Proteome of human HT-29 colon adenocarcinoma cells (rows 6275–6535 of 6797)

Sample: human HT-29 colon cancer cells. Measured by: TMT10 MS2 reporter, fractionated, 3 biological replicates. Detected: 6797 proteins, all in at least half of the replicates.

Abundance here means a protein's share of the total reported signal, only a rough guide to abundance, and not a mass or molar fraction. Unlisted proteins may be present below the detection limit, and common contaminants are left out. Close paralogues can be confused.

Maturin (MTURN): 9.3 ppm; Ceroid-lipofuscinosis neuronal protein 6 (CLN6): 9.3 ppm; Pre-B-cell leukemia transcription factor 1 (PBX1/PBX3): 9.3 ppm; Methionine aminopeptidase 1D, mitochondrial (METAP1D): 9.3 ppm; Protein jagunal homolog 1 (JAGN1): 9.3 ppm; Glycogen synthase kinase-3 alpha (GSK3A): 9.2 ppm; Sterile alpha motif domain-containing protein 1 (SAMD1): 9.2 ppm; V-type proton ATPase 16 kDa proteolipid subunit c (ATP6V0C): 9.2 ppm; Bcl-2-like protein 12 (BCL2L12): 9.2 ppm; Guanine nucleotide-binding protein G(i) subunit alpha-1 (GNAI1): 9.2 ppm; Insulin-like growth factor-binding protein 5 (IGFBP5): 9.2 ppm; Presenilin-associated rhomboid-like protein, mitochondrial (PARL): 9.2 ppm; Zinc finger HIT domain-containing protein 1 (ZNHIT1): 9.2 ppm; Sialin (SLC17A5): 9.2 ppm; Centrosomal protein of 44 kDa (CEP44): 9.1 ppm; Solute carrier family 12 member 9 (SLC12A9): 9.1 ppm; Probable E3 ubiquitin-protein ligase TRIML2 (TRIML2): 9.1 ppm; RNA-binding protein MEX3D (MEX3D): 9.1 ppm.
Hyccin PI4KA lipid kinase complex subunit 1 (HYCC1): 9.1 ppm; E3 ubiquitin-protein ligase RNF149 (RNF149): 9.1 ppm; Metal transporter CNNM4 (CNNM4): 9 ppm; Zinc fingers and homeoboxes protein 3 (ZHX3): 9 ppm; DNA polymerase epsilon subunit 2 (POLE2): 9 ppm; N6-Methyl-AMP deaminase (MAPDA): 9 ppm; Endonuclease G, mitochondrial (ENDOG): 9 ppm; Fanconi anemia group A protein (FANCA): 9 ppm; Bromo adjacent homology domain-containing 1 protein (BAHD1): 9 ppm; tRNA-uridine aminocarboxypropyltransferase 1 (DTWD1): 9 ppm; TATA box-binding protein-like 1 (TBPL1): 9 ppm; Noelin-2 (OLFM2): 9 ppm; Alpha-(1,6)-fucosyltransferase (FUT8): 9 ppm; Protein zer-1 homolog (ZER1): 9 ppm; Peroxynitrite isomerase THAP4 (THAP4): 8.9 ppm; Ral GTPase-activating protein subunit alpha-1 (RALGAPA1): 8.9 ppm; Ubiquitin carboxyl-terminal hydrolase CYLD (CYLD): 8.9 ppm; SEC14-like protein 2 (SEC14L2): 8.9 ppm.
m7GpppN-mRNA hydrolase (DCP2): 8.8 ppm; HAUS augmin-like complex subunit 2 (HAUS2): 8.8 ppm; BET1 homolog (BET1): 8.8 ppm; RecQ-mediated genome instability protein 1 (RMI1): 8.8 ppm; 3'-5' exoribonuclease HELZ2 (HELZ2): 8.8 ppm; FH2 domain-containing protein 1 (FHDC1): 8.8 ppm; Eukaryotic translation initiation factor 2-alpha kinase 3 (EIF2AK3): 8.8 ppm; Bifunctional heparan sulfate N-deacetylase/N-sulfotransferase 1 (NDST1): 8.8 ppm; Overexpressed in colon carcinoma 1 protein (OCC1): 8.7 ppm; Adenylate kinase isoenzyme 5 (AK5): 8.7 ppm; Latent-transforming growth factor beta-binding protein 1 (LTBP1): 8.7 ppm; Integral membrane protein DGCR2/IDD (DGCR2): 8.7 ppm; UPF0538 protein C2orf76 (C2orf76): 8.7 ppm; Vacuole membrane protein 1 (VMP1): 8.7 ppm; TBC1 domain family member 22A (TBC1D22A): 8.7 ppm; Histone chaperone ASF1B (ASF1B): 8.7 ppm; Deoxyribonuclease TATDN3 (TATDN3): 8.6 ppm; Transcription factor Gibbin (AHDC1): 8.6 ppm.
Alpha-1,6-mannosyl-glycoprotein 2-beta-N-acetylglucosaminyltransferase (MGAT2): 8.6 ppm; SLIT and NTRK-like protein 6 (SLITRK6): 8.6 ppm; BCAS3 microtubule associated cell migration factor (BCAS3): 8.6 ppm; Sodium/hydrogen exchanger 7 (SLC9A7): 8.6 ppm; Alpha-tocopherol transfer protein-like (TTPAL): 8.6 ppm; Microtubule-associated protein 1 light chain 3 beta (MAP1LC3B/MAP1LC3B2): 8.6 ppm; Cysteine-rich and transmembrane domain-containing protein 1 (CYSTM1): 8.6 ppm; Protein YIPF3 (YIPF3): 8.6 ppm; 40-kDa huntingtin-associated protein (F8A1): 8.6 ppm; Cyclin-dependent kinase 4 (CDK4): 8.6 ppm; Nucleoplasmin-3 (NPM3): 8.6 ppm; FSD1-like protein (FSD1L): 8.6 ppm; Glutaredoxin-related protein 5, mitochondrial (GLRX5): 8.5 ppm; Biorientation of chromosomes in cell division protein 1 (BOD1): 8.5 ppm; [Pyruvate dehydrogenase [acetyl-transferring]]-phosphatase 2, mitochondrial (PDP2): 8.5 ppm; Lysosomal cobalamin transport escort protein LMBD1 (LMBRD1): 8.4 ppm; Apolipoprotein D (APOD): 8.4 ppm; DNA polymerase iota (POLI): 8.4 ppm.
Tetraspanin-31 (TSPAN31): 8.4 ppm; E3 ubiquitin-protein ligase CHFR (CHFR): 8.4 ppm; AP-5 complex subunit sigma-1 (AP5S1): 8.4 ppm; SWI/SNF-related matrix-associated actin-dependent regulator of chromatin subfamily A-like protein 1 (SMARCAL1): 8.4 ppm; Nuclear receptor coactivator 7 (NCOA7): 8.4 ppm; Methylmalonyl-CoA epimerase, mitochondrial (MCEE): 8.4 ppm; E3 ubiquitin-protein ligase RNF168 (RNF168): 8.3 ppm; Polypeptide N-acetylgalactosaminyltransferase 10 (GALNT10): 8.3 ppm; 1-phosphatidylinositol 4,5-bisphosphate phosphodiesterase delta-1 (PLCD1): 8.3 ppm; DNA repair endonuclease XPF (ERCC4): 8.2 ppm; snRNA-activating protein complex subunit 2 (SNAPC2): 8.2 ppm; Zinc finger and BTB domain-containing protein 9 (ZBTB9): 8.2 ppm; CASP8-associated protein 2 (CASP8AP2): 8.2 ppm; PHD finger protein 21A (PHF21A): 8.2 ppm; Semenogelin-1 (SEMG1/SEMG2): 8.2 ppm; Thymidine kinase 2, mitochondrial (TK2): 8.1 ppm; Rho-related GTP-binding protein RhoE (RND3): 8.1 ppm; Claudin domain-containing protein 1 (CLDND1): 8.1 ppm.
Cytosolic iron-sulfur assembly component 2B (CIAO2B): 8.1 ppm; tRNA (cytosine(72)-C(5))-methyltransferase NSUN6 (NSUN6): 8.1 ppm; Xylulose kinase (XYLB): 8.1 ppm; Dysbindin domain-containing protein 1 (DBNDD1): 8.1 ppm; Transmembrane protein 161A (TMEM161A): 8.1 ppm; Polycomb group RING finger protein 6 (PCGF6): 8.1 ppm; DNA-directed RNA polymerase III subunit RPC8 (POLR3H): 8.1 ppm; DNA excision repair protein ERCC-8 (ERCC8): 8.1 ppm; Xylosyl- and glucuronyltransferase LARGE2 (LARGE2): 8 ppm; ERO1-like protein beta (ERO1B): 8 ppm; Carbohydrate sulfotransferase 4 (CHST4): 8 ppm; Alsin (ALS2): 8 ppm; Spermatogenesis-associated protein 33 (SPATA33): 8 ppm; Protein wntless homolog (WLS): 8 ppm; Solute carrier family 53 member 1 (XPR1): 8 ppm; Semaphorin-4C (SEMA4C): 7.9 ppm; Calcium uniporter regulatory subunit MCUb, mitochondrial (MCUB): 7.9 ppm; F-box/SPRY domain-containing protein 1 (FBXO45): 7.9 ppm.
Transmembrane protein 230 (TMEM230): 7.9 ppm; Ras-related protein Rab-15 (RAB15): 7.9 ppm; Zinc finger protein 37 homolog (ZFP37): 7.9 ppm; Semaphorin-3C (SEMA3C): 7.9 ppm; Thioredoxin, mitochondrial (TXN2): 7.8 ppm; Zinc finger protein 691 (ZNF691): 7.8 ppm; Maestro heat-like repeat-containing protein family member 1 (MROH1): 7.8 ppm; HMG domain-containing protein 3 (HMGXB3): 7.8 ppm; Vesicle-associated membrane protein 2 (VAMP2): 7.7 ppm; Glutathione hydrolase 1 proenzyme (GGT1/GGT3P/GGT2P): 7.7 ppm; Cell division cycle-associated protein 4 (CDCA4): 7.7 ppm; F-BAR and double SH3 domains protein 2 (FCHSD2): 7.6 ppm; Uncharacterized protein C9orf40 (C9orf40): 7.6 ppm; Golgi-associated plant pathogenesis-related protein 1 (GLIPR2): 7.6 ppm; Zinc finger protein 639 (ZNF639): 7.6 ppm; 4-aminobutyrate aminotransferase, mitochondrial (ABAT): 7.6 ppm; Carboxy-terminal domain RNA polymerase II polypeptide A small phosphatase 1 (CTDSP1/CTDSPL): 7.5 ppm; ER membrane protein complex subunit 3 (EMC3): 7.5 ppm.
Inositol-trisphosphate 3-kinase A (ITPKA): 7.5 ppm; E3 SUMO-protein ligase PIAS4 (PIAS4): 7.5 ppm; Glucocorticoid-induced transcript 1 protein (GLCCI1): 7.5 ppm; Dephospho-CoA kinase domain-containing protein (DCAKD): 7.4 ppm; Ornithine decarboxylase (ODC1): 7.4 ppm; Glucose-induced degradation protein 4 homolog (GID4): 7.4 ppm; Metallothionein-1M (MT1M): 7.4 ppm; Ubiquitin/ISG15-conjugating enzyme E2 L6 (UBE2L6): 7.4 ppm; DNA polymerase lambda (POLL): 7.4 ppm; Protein O-linked-mannose beta-1,4-N-acetylglucosaminyltransferase 2 (POMGNT2): 7.4 ppm; Protein phosphatase 1 regulatory subunit 16A (PPP1R16A): 7.4 ppm; Mitochondrial amidoxime reducing component 2 (MTARC2): 7.4 ppm; Large ribosomal subunit protein mL42 (MRPL42): 7.4 ppm; Mediator of RNA polymerase II transcription subunit 13-like (MED13L): 7.4 ppm; Synaptophysin-like protein 1 (SYPL1): 7.3 ppm; PR domain zinc finger protein 15 (PRDM15): 7.3 ppm; NADH dehydrogenase [ubiquinone] 1 alpha subcomplex subunit 11 (NDUFA11): 7.3 ppm; Dual serine/threonine and tyrosine protein kinase (DSTYK): 7.3 ppm.
Zinc finger protein neuro-d4 (DPF1): 7.3 ppm; E3 ubiquitin-protein ligase SHPRH (SHPRH): 7.3 ppm; Cyclic AMP-dependent transcription factor ATF-6 alpha (ATF6): 7.2 ppm; BTB/POZ domain-containing protein KCTD18 (KCTD18): 7.2 ppm; Ribosome assembly protein METTL17, mitochondrial (METTL17): 7.2 ppm; Protocadherin gamma-C3 (PCDHGC3): 7.2 ppm; Coiled-coil domain-containing protein 77 (CCDC77): 7.2 ppm; Pleckstrin homology domain-containing family F member 2 (PLEKHF2): 7.2 ppm; Protein YIPF6 (YIPF6): 7.2 ppm; Target of rapamycin complex 2 subunit MAPKAP1 (MAPKAP1): 7.2 ppm; Ras-related protein Rab-7L1 (RAB29): 7.2 ppm; tRNA-uridine aminocarboxypropyltransferase 2 (DTWD2): 7.2 ppm; Sigma non-opioid intracellular receptor 1 (SIGMAR1): 7.2 ppm; Dynein light chain Tctex-type 1 (DYNLT1): 7.1 ppm; Anaphase-promoting complex subunit CDC26 (CDC26): 7.1 ppm; Interferon-induced protein with tetratricopeptide repeats 3 (IFIT3): 7.1 ppm; Zinc finger protein 511 (ZNF511): 7 ppm; Tumor protein p53-inducible protein 11 (TP53I11): 7 ppm.
Glycerophosphodiester phosphodiesterase 1 (GDE1): 7 ppm; Biogenesis of lysosome-related organelles complex 1 subunit 5 (BLOC1S5): 7 ppm; mRNA decay activator protein ZFP36L2 (ZFP36L2): 7 ppm; Histidine protein methyltransferase 1 homolog (METTL18): 7 ppm; Transient receptor potential cation channel subfamily M member 4 (TRPM4): 7 ppm; Aspartate beta-hydroxylase domain-containing protein 2 (ASPHD2): 7 ppm; SUN domain-containing ossification factor (SUCO): 6.9 ppm; IQ motif and SEC7 domain-containing protein 2 (IQSEC2): 6.9 ppm; GMP reductase 1 (GMPR): 6.9 ppm; Transmembrane protein 263 (TMEM263): 6.9 ppm; All trans-polyprenyl-diphosphate synthase PDSS2 (PDSS2): 6.8 ppm; Sodium- and chloride-dependent taurine transporter (SLC6A6): 6.8 ppm; Protein YIF1A (YIF1A): 6.8 ppm; G patch domain-containing protein 2-like (GPATCH2L): 6.8 ppm; Thiamine-triphosphatase (THTPA): 6.8 ppm; Protein salvador homolog 1 (SAV1): 6.8 ppm; Protein N-lysine methyltransferase METTL21A (METTL21A): 6.8 ppm; Flap endonuclease GEN homolog 1 (GEN1): 6.8 ppm.
F-box/WD repeat-containing protein 2 (FBXW2): 6.7 ppm; Zinc finger protein 12 (ZNF12): 6.7 ppm; Heme A synthase COX15 (COX15): 6.7 ppm; SH2B adapter protein 1 (SH2B1): 6.7 ppm; Stonin-2 (STON2): 6.7 ppm; Ubiquitin domain-containing protein 2 (UBTD2): 6.7 ppm; Zinc finger protein 432 (ZNF432): 6.7 ppm; Diacylglycerol kinase epsilon (DGKE): 6.6 ppm; RNA 2'-O-methyltransferase FBLL1 (FBLL1): 6.6 ppm; RAB6-interacting golgin (GORAB): 6.6 ppm; Kinesin-like protein KIF3C (KIF3C): 6.6 ppm; Tumor protein p63-regulated gene 1-like protein (TPRG1L): 6.6 ppm; PDZ domain-containing protein 4 (PDZD4): 6.6 ppm; Phosphoinositide 3-kinase adapter protein 1 (PIK3AP1): 6.6 ppm; DNA excision repair protein ERCC-6 (ERCC6): 6.6 ppm; Fucose-1-phosphate guanylyltransferase (FPGT/TNNI3K): 6.6 ppm; Calcium release-activated calcium channel protein 1 (ORAI1): 6.5 ppm; UBX domain-containing protein 2B (UBXN2B): 6.5 ppm.
Intraflagellar transport protein 172 homolog (IFT172): 6.5 ppm; OTU domain-containing protein 3 (OTUD3): 6.5 ppm; Protein MTSS 2 (MTSS2): 6.5 ppm; Octanoyl-[acyl-carrier-protein]:protein N-octanoyltransferase LIPT2, mitochondrial (LIPT2): 6.5 ppm; Cytochrome P450 20A1 (CYP20A1): 6.5 ppm; Transmembrane ascorbate-dependent reductase CYB561 (CYB561): 6.5 ppm; Dual specificity protein kinase CLK2 (CLK2): 6.5 ppm; Protein fantom (RPGRIP1L): 6.5 ppm; TSC22 domain family protein 4 (TSC22D4): 6.4 ppm; Histone demethylase UTY (UTY): 6.4 ppm; Protein FAM177A1 (FAM177A1): 6.4 ppm; Ubiquitin carboxyl-terminal hydrolase 40 (USP40): 6.4 ppm; Cytochrome c oxidase assembly factor 4 homolog, mitochondrial (COA4): 6.4 ppm; Sorting nexin-13 (SNX13): 6.4 ppm; FHF complex subunit HOOK-interacting protein 2B (FHIP2B): 6.3 ppm; Zinc finger protein 260 (ZNF260): 6.3 ppm; Zinc finger protein 174 (ZNF174): 6.3 ppm; PR domain zinc finger protein 10 (PRDM10): 6.3 ppm.
Leucine-rich repeats and immunoglobulin-like domains protein 1 (LRIG1): 6.3 ppm; Calmin (CLMN): 6.3 ppm; Vesicle transport protein SFT2C (SFT2D3): 6.2 ppm; N-acetylglucosamine-6-phosphate deacetylase (AMDHD2): 6.2 ppm; SH3 and PX domain-containing protein 2A (SH3PXD2A): 6.2 ppm; Presenilin-1 (PSEN1): 6.2 ppm; Sorbin and SH3 domain-containing protein 2 (SORBS2): 6.2 ppm; Transcription initiation factor IIA subunit 1 (GTF2A1): 6.2 ppm; BTB/POZ domain-containing protein 10 (BTBD10): 6.2 ppm; Target of rapamycin complex subunit LST8 (MLST8): 6.1 ppm; FHF complex subunit HOOK-interacting protein 1A (FHIP1A): 6.1 ppm; Septin-5 (SEPTIN5): 6.1 ppm; Gamma-secretase subunit APH-1A (APH1A): 6.1 ppm; Dual specificity protein kinase CLK1 (CLK1): 6.1 ppm; Kelch repeat and BTB domain-containing protein 2 (KBTBD2): 6.1 ppm; AP-4 complex subunit epsilon-1 (AP4E1): 6.1 ppm; 3-oxoacyl-[acyl-carrier-protein] reductase (CBR4): 6 ppm; Coiled-coil domain-containing protein 134 (CCDC134): 6 ppm.
H(+)/Cl(-) exchange transporter 3 (CLCN3): 6 ppm; Pleckstrin homology domain-containing family A member 4 (PLEKHA4): 6 ppm; Serine/threonine-protein kinase SIK3 (SIK3): 6 ppm; Phospholipid scramblase 3 (PLSCR3): 6 ppm; DBF4-type zinc finger-containing protein 2 (ZDBF2): 6 ppm; Microtubule cross-linking factor 3 (MTCL3): 6 ppm; Rho guanine nucleotide exchange factor 19 (ARHGEF19): 6 ppm; Protein LIAT1 (LIAT1): 6 ppm; Axin-1 (AXIN1): 6 ppm; AT-rich interactive domain-containing protein 5B (ARID5B): 6 ppm; Carboxy-terminal domain RNA polymerase II polypeptide A small phosphatase 2 (CTDSP2): 5.9 ppm; Coenzyme Q6, monooxygenase (COQ6): 5.9 ppm; Dual specificity mitogen-activated protein kinase kinase 6 (MAP2K6): 5.9 ppm; Ectopic P granules protein 5 homolog (EPG5): 5.9 ppm; Cerebellar degeneration-related protein 2-like (CDR2L): 5.9 ppm; Zinc finger protein 114 (ZNF114): 5.9 ppm; Peptidyl-tRNA hydrolase (PTRH1): 5.9 ppm; TBC domain-containing protein kinase-like protein (TBCK): 5.9 ppm.
Metaxin-3 (MTX3): 5.9 ppm; Protein FAM8A1 (FAM8A1): 5.8 ppm; Tetraspanin-9 (TSPAN9): 5.8 ppm; BTB/POZ domain-containing protein KCTD14 (KCTD14): 5.8 ppm; Intraflagellar transport protein 20 homolog (IFT20): 5.8 ppm; Intraflagellar transport protein 56 (IFT56): 5.8 ppm; BBSome complex member BBS7 (BBS7): 5.8 ppm; Protein DOP1A (DOP1A): 5.7 ppm; F-box only protein 44 (FBXO44): 5.7 ppm.